Title: Equus caballus DDRGK1 DDRGK domain containing 1 [ENSECAP00000017873]

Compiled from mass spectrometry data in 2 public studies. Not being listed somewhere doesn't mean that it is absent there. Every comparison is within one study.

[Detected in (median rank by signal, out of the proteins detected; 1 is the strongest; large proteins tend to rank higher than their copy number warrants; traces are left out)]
- endometrium | #1300 of 2000 (1 study)
- left ventricle | #3000 of 4500 (1 study)
- right atrium | #3300 of 4800 (1 study)